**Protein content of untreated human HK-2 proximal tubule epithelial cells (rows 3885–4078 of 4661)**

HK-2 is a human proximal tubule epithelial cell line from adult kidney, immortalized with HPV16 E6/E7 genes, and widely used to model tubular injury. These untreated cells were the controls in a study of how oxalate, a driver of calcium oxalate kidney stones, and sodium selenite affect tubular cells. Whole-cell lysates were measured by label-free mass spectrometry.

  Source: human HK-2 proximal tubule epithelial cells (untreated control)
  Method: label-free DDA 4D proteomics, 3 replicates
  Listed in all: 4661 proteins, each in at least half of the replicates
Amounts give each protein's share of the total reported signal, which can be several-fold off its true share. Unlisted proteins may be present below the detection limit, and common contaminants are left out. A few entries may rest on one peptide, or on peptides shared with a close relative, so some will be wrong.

3885. ING5 Inhibitor of growth protein 5; 2.4 ppm, detected in 2 of 3
3886. ADGRG6 Adhesion G-protein coupled receptor G6; 2.4 ppm
3887. COQ8B Atypical kinase COQ8B, mitochondrial; 2.4 ppm
3888. LSM14A Protein LSM14 homolog A; 2.4 ppm, detected in 2 of 3
3889. VAV2 Guanine nucleotide exchange factor VAV2; 2.4 ppm
3890. NOL4L Nucleolar protein 4-like; 2.3 ppm
3891. LEO1 RNA polymerase-associated protein LEO1; 2.3 ppm, detected in 2 of 3
3892. ALAS1 5-aminolevulinate synthase, non-specific, mitochondrial; 2.3 ppm
3893. IRF2BP2 Interferon regulatory factor 2-binding protein 2; 2.3 ppm, detected in 2 of 3
3894. PPP1R12C Protein phosphatase 1 regulatory subunit 12C; 2.3 ppm, detected in 2 of 3
3895. WIZ Protein Wiz; 2.3 ppm
3896. VPS37B Vacuolar protein sorting-associated protein 37B; 2.3 ppm
3897. STK3 Serine/threonine-protein kinase 3; 2.3 ppm
3898. SP100 Nuclear autoantigen Sp-100; 2.3 ppm
3899. GAMT Guanidinoacetate N-methyltransferase; 2.3 ppm, detected in 2 of 3
3900. HK3 Hexokinase-3; 2.3 ppm
3901. NRP2 Neuropilin-2; 2.3 ppm
3902. SORBS3 Vinexin; 2.3 ppm
3903. RETREG3 Reticulophagy regulator 3; 2.3 ppm, detected in 2 of 3
3904. EXOC4 Exocyst complex component 4; 2.3 ppm
3905. AKAP13 A-kinase anchor protein 13; 2.3 ppm
3906. COL4A1 Collagen alpha-1(IV) chain; 2.3 ppm
3907. SLC25A46 Mitochondrial outer membrane protein SLC25A46; 2.3 ppm, detected in 2 of 3
3908. FAM120C Constitutive coactivator of PPAR-gamma-like protein 2; 2.3 ppm
3909. GATB Glutamyl-tRNA(Gln) amidotransferase subunit B, mitochondrial; 2.3 ppm, detected in 2 of 3
3910. POLR1E DNA-directed RNA polymerase I subunit RPA49; 2.3 ppm, detected in 2 of 3
3911. COPS7A COP9 signalosome complex subunit 7a; 2.3 ppm, detected in 2 of 3
3912. BUD13 BUD13 homolog; 2.3 ppm, detected in 2 of 3
3913. PPP1R9B Neurabin-2; 2.3 ppm, detected in 2 of 3
3914. ETV6 Transcription factor ETV6; 2.3 ppm
3915. MT1M Metallothionein-1M; 2.3 ppm, detected in 2 of 3
3916. CLMN Calmin; 2.2 ppm
3917. ARL4C ADP-ribosylation factor-like protein 4C; 2.2 ppm, detected in 2 of 3
3918. CENPK Centromere protein K; 2.2 ppm, detected in 2 of 3
3919. TRIOBP TRIO and F-actin-binding protein; 2.2 ppm
3920. COX11 Cytochrome c oxidase assembly protein COX11, mitochondrial; 2.2 ppm, detected in 2 of 3
3921. CDKAL1 Threonylcarbamoyladenosine tRNA methylthiotransferase; 2.2 ppm
3922. PTP4A2 Protein tyrosine phosphatase type IVA 2; 2.2 ppm, detected in 2 of 3
3923. TM9SF1 Transmembrane 9 superfamily member 1; 2.2 ppm, detected in 2 of 3
3924. SUZ12 Polycomb protein SUZ12; 2.2 ppm
3925. CCDC22 Coiled-coil domain-containing protein 22; 2.2 ppm
3926. NOL7 U3 small nucleolar RNA-associated protein NOL7; 2.2 ppm, detected in 2 of 3
3927. PHF5A PHD finger-like domain-containing protein 5A; 2.2 ppm, detected in 2 of 3
3928. POLD3 DNA polymerase delta subunit 3; 2.2 ppm
3929. NDFIP1 NEDD4 family-interacting protein 1; 2.2 ppm
3930. ARHGAP4 Rho GTPase-activating protein 4; 2.2 ppm
3931. UTP25 U3 small nucleolar RNA-associated protein 25 homolog; 2.2 ppm
3932. GOLM2 Protein GOLM2; 2.2 ppm
3933. CDK11B Cyclin-dependent kinase 11B; 2.2 ppm
3934. CCZ1 Vacuolar fusion protein CCZ1 homolog; 2.2 ppm
3935. APOBEC3D DNA dC->dU-editing enzyme APOBEC-3D; 2.2 ppm, detected in 2 of 3
3936. B3GAT3 Galactosylgalactosylxylosylprotein 3-beta-glucuronosyltransferase 3; 2.2 ppm, detected in 2 of 3
3937. SLC20A1 Sodium-dependent phosphate transporter 1; 2.2 ppm
3938. GPATCH4 G patch domain-containing protein 4; 2.2 ppm, detected in 2 of 3
3939. ARMC1 Armadillo repeat-containing protein 1; 2.2 ppm
3940. NMI N-myc-interactor; 2.2 ppm
3941. NMT2 Glycylpeptide N-tetradecanoyltransferase 2; 2.1 ppm
3942. TBC1D1 TBC1 domain family member 1; 2.1 ppm
3943. ZFAND2B AN1-type zinc finger protein 2B; 2.1 ppm
3944. TTC1 Tetratricopeptide repeat protein 1; 2.1 ppm
3945. DHRS4L2 Dehydrogenase/reductase SDR family member 4-like 2; 2.1 ppm
3946. PPIC Peptidyl-prolyl cis-trans isomerase C; 2.1 ppm, detected in 2 of 3
3947. CTNNAL1 Alpha-catulin; 2.1 ppm
3948. SDAD1 Protein SDA1 homolog; 2.1 ppm, detected in 2 of 3
3949. C8orf82 UPF0598 protein C8orf82; 2.1 ppm
3950. ARFGEF2 Brefeldin A-inhibited guanine nucleotide-exchange protein 2; 2.1 ppm
3951. LIMS2 LIM and senescent cell antigen-like-containing domain protein 2; 2.1 ppm, detected in 2 of 3
3952. QRICH1 Transcriptional regulator QRICH1; 2.1 ppm
3953. ARRB1 Beta-arrestin-1; 2.1 ppm
3954. RIOX1 Ribosomal oxygenase 1; 2.1 ppm
3955. FHIP2A FHF complex subunit HOOK interacting protein 2A; 2.1 ppm
3956. ASAP1 Arf-GAP with SH3 domain, ANK repeat and PH domain-containing protein 1; 2.1 ppm
3957. BRD8 Bromodomain-containing protein 8; 2.1 ppm, detected in 2 of 3
3958. KLC2 Kinesin light chain 2; 2.1 ppm
3959. RACGAP1 Rac GTPase-activating protein 1; 2.1 ppm
3960. NUDT3 Diphosphoinositol polyphosphate phosphohydrolase 1; 2.1 ppm, detected in 2 of 3
3961. REEP6 Receptor expression-enhancing protein 6; 2.1 ppm, detected in 2 of 3
3962. TRRAP Transformation/transcription domain-associated protein; 2.1 ppm
3963. VPS28 Vacuolar protein sorting-associated protein 28 homolog; 2.1 ppm, detected in 2 of 3
3964. NDUFAF6 NADH dehydrogenase (ubiquinone) complex I, assembly factor 6; 2.1 ppm
3965. TDRKH Tudor and KH domain-containing protein; 2.1 ppm, detected in 2 of 3
3966. CDK11A Cyclin-dependent kinase 11A; 2.1 ppm
3967. GPR107 Protein GPR107; 2.1 ppm, detected in 2 of 3
3968. GOLM1 Golgi membrane protein 1; 2.1 ppm
3969. TSPAN13 Tetraspanin-13; 2.1 ppm, detected in 2 of 3
3970. CDK3 Cyclin-dependent kinase 3; 2 ppm, detected in 2 of 3
3971. TMLHE Trimethyllysine dioxygenase, mitochondrial; 2 ppm
3972. CRIM1 Cysteine-rich motor neuron 1 protein; 2 ppm
3973. ASCC3 Activating signal cointegrator 1 complex subunit 3; 2 ppm, detected in 2 of 3
3974. STX18 Syntaxin-18; 2 ppm
3975. TAB1 TGF-beta-activated kinase 1 and MAP3K7-binding protein 1; 2 ppm
3976. TAF12 Transcription initiation factor TFIID subunit 12; 2 ppm, detected in 2 of 3
3977. ATP6V0A2 V-type proton ATPase 116 kDa subunit a 2; 2 ppm
3978. GTPBP10 GTP-binding protein 10; 2 ppm
3979. IQGAP3 Ras GTPase-activating-like protein IQGAP3; 2 ppm
3980. PINX1 PIN2/TERF1-interacting telomerase inhibitor 1; 2 ppm, detected in 2 of 3
3981. ALG1L1P ALG1 like 1, pseudogene; 2 ppm
3982. SPEN Msx2-interacting protein; 2 ppm
3983. MED15 Mediator of RNA polymerase II transcription subunit 15; 2 ppm, detected in 2 of 3
3984. ABLIM1 Actin-binding LIM protein 1; 2 ppm
3985. H2BC1 Histone H2B type 1-A; 2 ppm
3986. USP15 Ubiquitin carboxyl-terminal hydrolase 15; 2 ppm
3987. EHMT1 Histone-lysine N-methyltransferase EHMT1; 2 ppm
3988. PHC3 Polyhomeotic-like protein 3; 2 ppm
3989. ZDHHC3 Palmitoyltransferase ZDHHC3; 2 ppm, detected in 2 of 3
3990. ACTR10 Actin-related protein 10; 2 ppm
3991. AKAP7 A-kinase anchoring protein 7; 2 ppm, detected in 2 of 3
3992. ARHGEF2 Rho guanine nucleotide exchange factor 2; 2 ppm
3993. MICALL1 MICAL-like protein 1; 2 ppm
3994. DGCR8 Microprocessor complex subunit DGCR8; 2 ppm, detected in 2 of 3
3995. GPR180 Integral membrane protein GPR180; 2 ppm, detected in 2 of 3
3996. MVK Mevalonate kinase; 2 ppm, detected in 2 of 3
3997. FASTKD1 FAST kinase domain-containing protein 1, mitochondrial; 2 ppm
3998. TLN2 Talin-2; 2 ppm
3999. GPRIN1 G protein-regulated inducer of neurite outgrowth 1; 2 ppm
4000. NBAS NBAS subunit of NRZ tethering complex; 1.9 ppm
4001. MIS12 Protein MIS12 homolog; 1.9 ppm, detected in 2 of 3
4002. ACY1 Aminoacylase-1; 1.9 ppm
4003. STK4 Serine/threonine-protein kinase 4; 1.9 ppm
4004. PCYT2 Ethanolamine-phosphate cytidylyltransferase; 1.9 ppm, detected in 2 of 3
4005. POLR1B DNA-directed RNA polymerase I subunit RPA2; 1.9 ppm
4006. PLCB3 1-phosphatidylinositol 4,5-bisphosphate phosphodiesterase beta-3; 1.9 ppm, detected in 2 of 3
4007. EPB41 Protein 4.1; 1.9 ppm
4008. STX17 Syntaxin-17; 1.9 ppm, detected in 2 of 3
4009. NRF1 Nuclear respiratory factor 1; 1.9 ppm, detected in 2 of 3
4010. STK11IP Serine/threonine-protein kinase 11-interacting protein; 1.9 ppm
4011. CSNK1E Casein kinase I isoform epsilon; 1.9 ppm, detected in 2 of 3
4012. KTI12 Protein KTI12 homolog; 1.9 ppm
4013. CHAF1B Chromatin assembly factor 1 subunit B; 1.9 ppm, detected in 2 of 3
4014. ADAM17 Disintegrin and metalloproteinase domain-containing protein 17; 1.9 ppm
4015. AGPAT2 1-acyl-sn-glycerol-3-phosphate acyltransferase beta; 1.9 ppm, detected in 2 of 3
4016. RGPD1 RANBP2-like and GRIP domain-containing protein 1; 1.9 ppm
4017. IWS1 Protein IWS1 homolog; 1.9 ppm
4018. FOXP1 Forkhead box protein P1; 1.9 ppm, detected in 2 of 3
4019. PRRC2B Protein PRRC2B; 1.9 ppm
4020. BRD7 Bromodomain-containing protein 7; 1.9 ppm
4021. COMMD1 COMM domain-containing protein 1; 1.9 ppm, detected in 2 of 3
4022. TGFBR1 TGF-beta receptor type-1; 1.9 ppm, detected in 2 of 3
4023. TMEM209 Transmembrane protein 209; 1.9 ppm, detected in 2 of 3
4024. CSNK1D Casein kinase I isoform delta; 1.9 ppm, detected in 2 of 3
4025. CDC42BPB Serine/threonine-protein kinase MRCK beta; 1.9 ppm
4026. DHX33 ATP-dependent RNA helicase DHX33; 1.9 ppm
4027. RPL10L Ribosomal protein uL16-like; 1.9 ppm, detected in 2 of 3
4028. INTS12 Integrator complex subunit 12; 1.8 ppm, detected in 2 of 3
4029. DDX31 ATP-dependent DNA helicase DDX31; 1.8 ppm
4030. PTK2 Focal adhesion kinase 1; 1.8 ppm
4031. GGA1 ADP-ribosylation factor-binding protein GGA1; 1.8 ppm
4032. CLN3 Battenin; 1.8 ppm, detected in 2 of 3
4033. CDIPT CDP-diacylglycerol--inositol 3-phosphatidyltransferase; 1.8 ppm, detected in 2 of 3
4034. CCNA2 Cyclin-A2; 1.8 ppm, detected in 2 of 3
4035. GPS1 COP9 signalosome complex subunit 1; 1.8 ppm
4036. SCYL1 N-terminal kinase-like protein; 1.8 ppm, detected in 2 of 3
4037. TLE1 Transducin-like enhancer protein 1; 1.8 ppm
4038. SUGP1 SURP and G-patch domain-containing protein 1; 1.8 ppm
4039. DAB2 Disabled homolog 2; 1.8 ppm, detected in 2 of 3
4040. ITSN2 Intersectin-2; 1.8 ppm, detected in 2 of 3
4041. CORO7-PAM16 CORO7-PAM16 readthrough; 1.8 ppm
4042. TTC27 Tetratricopeptide repeat protein 27; 1.8 ppm, detected in 2 of 3
4043. CTR9 RNA polymerase-associated protein CTR9 homolog; 1.8 ppm
4044. DDX55 ATP-dependent RNA helicase DDX55; 1.8 ppm, detected in 2 of 3
4045. APPL2 DCC-interacting protein 13-beta; 1.8 ppm, detected in 2 of 3
4046. IL6 Interleukin-6; 1.8 ppm, detected in 2 of 3
4047. DHRS4 Dehydrogenase/reductase SDR family member 4; 1.8 ppm
4048. SMARCD2 SWI/SNF-related matrix-associated actin-dependent regulator of chromatin subfamily D member 2; 1.8 ppm
4049. TAPBPL Tapasin-related protein; 1.8 ppm
4050. TRMU Mitochondrial tRNA-specific 2-thiouridylase 1; 1.8 ppm
4051. IFI30 Gamma-interferon-inducible lysosomal thiol reductase; 1.8 ppm, detected in 2 of 3
4052. PHRF1 PHD and RING finger domain-containing protein 1; 1.8 ppm
4053. FADS3 Fatty acid desaturase 3; 1.8 ppm, detected in 2 of 3
4054. BCL2L12 Bcl-2-like protein 12; 1.8 ppm
4055. RRAGC Ras-related GTP-binding protein C; 1.8 ppm
4056. PAAF1 Proteasomal ATPase-associated factor 1; 1.8 ppm
4057. KIDINS220 Kinase D-interacting substrate of 220 kDa; 1.8 ppm
4058. PRKAG1 5'-AMP-activated protein kinase subunit gamma-1; 1.8 ppm, detected in 2 of 3
4059. MAD1L1 Mitotic spindle assembly checkpoint protein MAD1; 1.8 ppm
4060. LRRC8C Volume-regulated anion channel subunit LRRC8C; 1.8 ppm, detected in 2 of 3
4061. KIF5C Kinesin heavy chain isoform 5C; 1.7 ppm
4062. COMMD4 COMM domain-containing protein 4; 1.7 ppm, detected in 2 of 3
4063. FLAD1 FAD synthase; 1.7 ppm
4064. GYS1 Glycogen [starch] synthase, muscle; 1.7 ppm
4065. NOL8 Nucleolar protein 8; 1.7 ppm, detected in 2 of 3
4066. SLC26A6 Solute carrier family 26 member 6; 1.7 ppm
4067. ANKMY2 Ankyrin repeat and MYND domain-containing protein 2; 1.7 ppm
4068. MYO19 Unconventional myosin-XIX; 1.7 ppm, detected in 2 of 3
4069. MON1B Vacuolar fusion protein MON1 homolog B; 1.7 ppm
4070. TRIM26 Tripartite motif-containing protein 26; 1.7 ppm
4071. SPAG1 Sperm-associated antigen 1; 1.7 ppm, detected in 2 of 3
4072. SMC6 Structural maintenance of chromosomes protein 6; 1.7 ppm
4073. TARS2 Threonine--tRNA ligase, mitochondrial; 1.7 ppm
4074. LAD1 Ladinin-1; 1.7 ppm
4075. SPART Spartin; 1.7 ppm
4076. VPS50 Syndetin; 1.7 ppm, detected in 2 of 3
4077. DDX4 Probable ATP-dependent RNA helicase DDX4; 1.7 ppm
4078. ACTR8 Actin-related protein 8; 1.7 ppm